## APZ42_015380, tRNA (cytosine(34)-C(5))-methyltransferase, Daphnia magna

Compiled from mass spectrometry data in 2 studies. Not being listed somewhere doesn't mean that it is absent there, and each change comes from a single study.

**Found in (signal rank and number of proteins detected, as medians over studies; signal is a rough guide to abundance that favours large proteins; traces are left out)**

- whole body — rank 1700 of 4400 (1 study)
- gut — rank 2100 of 5000 (1 study)
- whole organism — rank 1400 of 2300 (1 study)